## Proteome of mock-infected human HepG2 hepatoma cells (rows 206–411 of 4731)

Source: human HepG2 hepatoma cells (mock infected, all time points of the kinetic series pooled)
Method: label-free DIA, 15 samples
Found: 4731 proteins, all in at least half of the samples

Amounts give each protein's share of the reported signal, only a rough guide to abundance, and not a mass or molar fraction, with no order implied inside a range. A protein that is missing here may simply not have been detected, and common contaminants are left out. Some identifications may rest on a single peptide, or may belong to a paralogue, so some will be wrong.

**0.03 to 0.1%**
Alpha-2-macroglobulin-like protein 1 (A2ML1) [A8K2U0]; Alpha-aminoadipic semialdehyde synthase, mitochondrial (AASS) [Q9UDR5]; Short-chain specific acyl-CoA dehydrogenase, mitochondrial (ACADS) [P16219]; Peroxisomal acyl-coenzyme A oxidase 2 (ACOX2) [Q99424]; Medium-chain acyl-CoA ligase ACSF2, mitochondrial (ACSF2) [Q96CM8]; Long-chain-fatty-acid--CoA ligase 4 (ACSL4) [O60488]; Angiotensinogen (AGT) [P01019]; Ferroptosis suppressor protein 1 (AIFM2) [Q9BRQ8]; Adenylate kinase 4, mitochondrial (AK4) [P27144]; Aldo-keto reductase family 1 member B10 (AKR1B10) [O60218]; Delta-1-pyrroline-5-carboxylate synthase (ALDH18A1) [P54886]; Aldehyde dehydrogenase X, mitochondrial (ALDH1B1) [P30837]; Aldehyde dehydrogenase family 3 member A2 (ALDH3A2) [P51648]; THO complex subunit 4 (ALYREF) [Q86V81]; Annexin A6 (ANXA6) [P08133]; Arylsulfatase B (ARSB) [P15848]; Acid ceramidase (ASAH1) [Q13510]; Sodium/potassium-transporting ATPase subunit alpha-1 (ATP1A1) [P05023]; ATP synthase peripheral stalk subunit b, mitochondrial (ATP5PB) [P24539].
V-type proton ATPase 116 kDa subunit a 1 (ATP6V0A1) [Q93050]; Basigin (BSG) [P35613]; Complement C3 (C3) [P01024]; Adenylyl cyclase-associated protein 1 (CAP1) [Q01518]; F-actin-capping protein subunit alpha-1 (CAPZA1) [P52907]; Chromobox protein homolog 1 (CBX1) [P83916]; T-complex protein 1 subunit beta (CCT2) [P78371]; Putative inactive carboxylesterase 4 (CES1P1) [Q9UKY3]; MICOS complex subunit MIC19 (CHCHD3) [Q9NX63]; Choline dehydrogenase, mitochondrial (CHDH) [Q8NE62]; Cytoskeleton-associated protein 4 (CKAP4) [Q07065]; Chloride intracellular channel protein 1 (CLIC1) [O00299]; Clathrin light chain A (CLTA) [P09496]; Clusterin (CLU) [P10909]; Cytochrome c oxidase assembly factor 6 homolog (COA6) [Q5JTJ3]; Catechol O-methyltransferase (COMT) [P21964]; Cytochrome c oxidase subunit 5A, mitochondrial (COX5A) [P20674]; Cytochrome c oxidase subunit 6B1 (COX6B1) [P14854]; Oxygen-dependent coproporphyrinogen-III oxidase, mitochondrial (CPOX) [P36551].
Cleavage and polyadenylation specificity factor subunit 3 (CPSF3) [Q9UKF6]; Carnitine O-palmitoyltransferase 1, liver isoform (CPT1A) [P50416]; Quinone oxidoreductase (CRYZ) [Q08257]; Catenin beta-1 (CTNNB1) [P35222]; Catenin delta-1 (CTNND1) [O60716]; Pro-cathepsin H (CTSH) [P09668]; Cytochrome c1, heme protein, mitochondrial (CYC1) [P08574]; DAZ-associated protein 1 (DAZAP1) [Q96EP5]; Dolichyl-diphosphooligosaccharide--protein glycosyltransferase 48 kDa subunit (DDOST) [P39656]; DDRGK domain-containing protein 1 (DDRGK1) [Q96HY6]; Diablo IAP-binding mitochondrial protein (DIABLO) [Q9NR28]; Dihydrolipoyl dehydrogenase, mitochondrial (DLD) [P09622]; DnaJ homolog subfamily A member 3, mitochondrial (DNAJA3) [Q96EY1]; Dipeptidyl peptidase 4 (DPP4) [P27487]; Dynein light chain 2, cytoplasmic (DYNLL2) [Q96FJ2]; Peroxisomal bifunctional enzyme (EHHADH) [Q08426]; Interferon-induced, double-stranded RNA-activated protein kinase (EIF2AK2) [P19525]; Eukaryotic translation initiation factor 5A-1 (EIF5A) [P63241]; Eukaryotic translation initiation factor 6 (EIF6) [P56537].
ELAV-like protein 1 (ELAVL1) [Q15717]; ERO1-like protein alpha (ERO1A) [Q96HE7]; Endoplasmic reticulum resident protein 44 (ERP44) [Q9BS26]; NADPH:adrenodoxin oxidoreductase, mitochondrial (FDXR) [P22570]; Fumarate hydratase, mitochondrial (FH) [P07954]; Peptidyl-prolyl cis-trans isomerase FKBP1A (FKBP1A) [P62942]; Peptidyl-prolyl cis-trans isomerase FKBP2 (FKBP2) [P26885]; Flotillin-1 (FLOT1) [O75955]; Tissue alpha-L-fucosidase (FUCA1) [P04066]; Lysosomal alpha-glucosidase (GAA) [P10253]; H/ACA ribonucleoprotein complex subunit 1 (GAR1) [Q9NY12]; Rab GDP dissociation inhibitor beta (GDI2) [P50395]; Gamma-glutamyl hydrolase (GGH) [Q92820]; Glutaminase kidney isoform, mitochondrial (GLS) [O94925]; GrpE protein homolog 1, mitochondrial (GRPEL1) [Q9HAV7]; Hydroxyacyl-coenzyme A dehydrogenase, mitochondrial (HADH) [Q16836]; Beta-hexosaminidase subunit alpha (HEXA) [P06865]; Hexokinase-2 (HK2) [P52789]; Hexokinase HKDC1 (HKDC1) [Q2TB90].
Heterogeneous nuclear ribonucleoprotein A/B (HNRNPAB) [Q99729]; Heterogeneous nuclear ribonucleoprotein L (HNRNPL) [P14866]; Heterochromatin protein 1-binding protein 3 (HP1BP3) [Q5SSJ5]; Estradiol 17-beta-dehydrogenase 11 (HSD17B11) [Q8NBQ5]; Heat shock protein HSP 90-alpha (HSP90AA1) [P07900]; Isoleucine--tRNA ligase, mitochondrial (IARS2) [Q9NSE4]; Intercellular adhesion molecule 1 (ICAM1) [P05362]; Isocitrate dehydrogenase [NADP], mitochondrial (IDH2) [P48735]; Isocitrate dehydrogenase [NAD] subunit beta, mitochondrial (IDH3B) [O43837]; Insulin-like growth factor-binding protein 1 (IGFBP1) [P08833]; 2-hydroxyacyl-CoA lyase 2 (ILVBL) [A1L0T0]; MICOS complex subunit MIC60 (IMMT) [Q16891]; Isovaleryl-CoA dehydrogenase, mitochondrial (IVD) [P26440]; Cytosol aminopeptidase (LAP3) [P28838]; L-lactate dehydrogenase A chain (LDHA) [P00338]; Protein ERGIC-53 (LMAN1) [P49257]; Vesicular integral-membrane protein VIP36 (LMAN2) [Q12907]; Lamin-B1 (LMNB1) [P20700]; Lon protease homolog, mitochondrial (LONP1) [P36776].
Alpha-2-macroglobulin receptor-associated protein (LRPAP1) [P30533]; Mesencephalic astrocyte-derived neurotrophic factor (MANF) [P55145]; Matrin-3 (MATR3) [P43243]; LRP chaperone MESD (MESD) [Q14696]; Large ribosomal subunit protein uL22m (MRPL22) [Q9NWU5]; Large ribosomal subunit protein mL38 (MRPL38) [Q96DV4]; Large ribosomal subunit protein mL62 (MRPL58) [Q14197]; Small ribosomal subunit protein uS9m (MRPS9) [P82933]; Mitochondrial carrier homolog 2 (MTCH2) [Q9Y6C9]; NADH dehydrogenase [ubiquinone] 1 alpha subcomplex subunit 5 (NDUFA5) [Q16718]; NADH dehydrogenase [ubiquinone] iron-sulfur protein 2, mitochondrial (NDUFS2) [O75306]; Protein NipSnap homolog 1 (NIPSNAP1) [Q9BPW8]; Nucleolar protein 56 (NOP56) [O00567]; Nucleophosmin (NPM1) [P06748]; Sterol-4-alpha-carboxylate 3-dehydrogenase, decarboxylating (NSDHL) [Q15738]; Nucleobindin-1 (NUCB1) [Q02818]; 2-oxoglutarate dehydrogenase complex component E1 (OGDH) [Q02218]; Bifunctional phosphoribosylaminoimidazole carboxylase/phosphoribosylaminoimidazole succinocarboxamide synthetase (PAICS) [P22234]; Propionyl-CoA carboxylase beta chain, mitochondrial (PCCB) [P05166].
Peroxisomal trans-2-enoyl-CoA reductase (PECR) [Q9BY49]; Protein pelota homolog (PELO) [Q9BRX2]; Serine/threonine-protein phosphatase PGAM5, mitochondrial (PGAM5) [Q96HS1]; Membrane-associated progesterone receptor component 1 (PGRMC1) [O00264]; PH-interacting protein (PHIP) [Q8WWQ0]; Plectin (PLEC) [Q15149]; Mitochondrial-processing peptidase subunit alpha (PMPCA) [Q10713]; Mitochondrial-processing peptidase subunit beta (PMPCB) [O75439]; Palmitoyl-protein thioesterase 1 (PPT1) [P50897]; Peroxiredoxin-6 (PRDX6) [P30041]; DNA-dependent protein kinase catalytic subunit (PRKDC) [P78527]; Peroxiredoxin-like 2A (PRXL2A) [Q9BRX8]; Polypyrimidine tract-binding protein 1 (PTBP1) [P26599]; Pyrroline-5-carboxylate reductase 1, mitochondrial (PYCR1) [P32322]; Nicotinate-nucleotide pyrophosphorylase [carboxylating] (QPRT) [Q15274]; Ras-related protein Rab-7a (RAB7A) [P51149]; Small ribosomal subunit protein RACK1 (RACK1) [P63244]; GTP-binding nuclear protein Ran (RAN) [P62826]; Arginine--tRNA ligase, cytoplasmic (RARS1) [P54136].
Receptor expression-enhancing protein 5 (REEP5) [Q00765]; Large ribosomal subunit protein uL5 (RPL11) [P62913]; Large ribosomal subunit protein uL11 (RPL12) [P30050]; Large ribosomal subunit protein eL14 (RPL14) [P50914]; Large ribosomal subunit protein uL14 (RPL23) [P62829]; Large ribosomal subunit protein eL27 (RPL27) [P61353]; Large ribosomal subunit protein eL28 (RPL28) [P46779]; Large ribosomal subunit protein eL29 (RPL29) [P47914]; Large ribosomal subunit protein eL30 (RPL30) [P62888]; Large ribosomal subunit protein eL32 (RPL32) [P62910]; Large ribosomal subunit protein uL4 (RPL4) [P36578]; Large ribosomal subunit protein uL18 (RPL5) [P46777]; Large ribosomal subunit protein P2 (RPLP2) [P05387]; Dolichyl-diphosphooligosaccharide--protein glycosyltransferase subunit 2 (RPN2) [P04844]; Small ribosomal subunit protein uS17 (RPS11) [P62280]; Small ribosomal subunit protein uS15 (RPS13) [P62277]; Small ribosomal subunit protein eS17 (RPS17) [P08708]; Small ribosomal subunit protein uS12 (RPS23) [P62266]; Small ribosomal subunit protein eS28 (RPS28) [P62857].
Small ribosomal subunit protein uS3 (RPS3) [P23396]; Small ribosomal subunit protein eS7 (RPS7) [P62081]; Small ribosomal subunit protein eS8 (RPS8) [P62241]; Small ribosomal subunit protein uS2 (RPSA) [P08865]; Reticulon-4 (RTN4) [Q9NQC3]; Protein S100-P (S100P) [P25815]; Lysosome membrane protein 2 (SCARB2) [Q14108]; Stearoyl-CoA desaturase (SCD) [O00767]; Succinate dehydrogenase [ubiquinone] iron-sulfur subunit, mitochondrial (SDHB) [P21912]; S-phase kinase-associated protein 1 (SKP1) [P63208]; Tricarboxylate transport protein, mitochondrial (SLC25A1) [P53007]; Electrogenic aspartate/glutamate antiporter SLC25A13, mitochondrial (SLC25A13) [Q9UJS0]; ADP/ATP translocase 2 (SLC25A5) [P05141]; Solute carrier family 2, facilitated glucose transporter member 1 (SLC2A1) [P11166]; SLC9A3R1; SRA stem-loop-interacting RNA-binding protein, mitochondrial (SLIRP) [Q9GZT3]; Small nuclear ribonucleoprotein Sm D2 (SNRPD2) [P62316]; NHP2-like protein 1 (SNU13) [P55769]; Spectrin alpha chain, non-erythrocytic 1 (SPTAN1) [Q13813].
Spectrin beta chain, non-erythrocytic 1 (SPTBN1) [Q01082]; Sulfide:quinone oxidoreductase, mitochondrial (SQOR) [Q9Y6N5]; Sequestosome-1 (SQSTM1) [Q13501]; Signal recognition particle receptor subunit beta (SRPRB) [Q9Y5M8]; Serine/arginine repetitive matrix protein 2 (SRRM2) [Q9UQ35]; Serine/arginine-rich splicing factor 1 (SRSF1) [Q07955]; Serine/arginine-rich splicing factor 7 (SRSF7) [Q16629]; Translocon-associated protein subunit delta (SSR4) [P51571]; Stromal interaction molecule 1 (STIM1) [Q13586]; Dolichyl-diphosphooligosaccharide--protein glycosyltransferase subunit STT3B (STT3B) [Q8TCJ2]; Succinate--CoA ligase [GDP-forming] subunit beta, mitochondrial (SUCLG2) [Q96I99]; Surfeit locus protein 4 (SURF4) [O15260]; Synaptogyrin-2 (SYNGR2) [O43760]; T-complex protein 1 subunit alpha (TCP1) [P17987]; Transferrin receptor protein 1 (TFRC) [P02786]; Thyroid hormone receptor-associated protein 3 (THRAP3) [Q9Y2W1]; Triokinase/FMN cyclase (TKFC) [Q3LXA3]; Transketolase (TKT) [P29401]; Transmembrane 9 superfamily member 4 (TM9SF4) [Q92544].
TMPO; Mitochondrial import receptor subunit TOM70 (TOMM70) [O94826]; Triosephosphate isomerase (TPI1) [P60174]; Tropomyosin alpha-4 chain (TPM4) [P67936]; Elongation factor Ts, mitochondrial (TSFM) [P43897]; Tubulin beta chain (TUBB) [P07437]; Thioredoxin domain-containing protein 12 (TXNDC12) [O95881]; UDP-glucose 6-dehydrogenase (UGDH) [O60701]; Cytochrome b-c1 complex subunit 7 (UQCRB) [P14927]; Cytochrome b-c1 complex subunit 1, mitochondrial (UQCRC1) [P31930]; X-ray repair cross-complementing protein 5 (XRCC5) [P13010]; X-ray repair cross-complementing protein 6 (XRCC6) [P12956]; 14-3-3 protein beta/alpha (YWHAB) [P31946]; 14-3-3 protein epsilon (YWHAE) [P62258]; 14-3-3 protein gamma (YWHAG) [P61981]; 14-3-3 protein zeta/delta (YWHAZ) [P63104].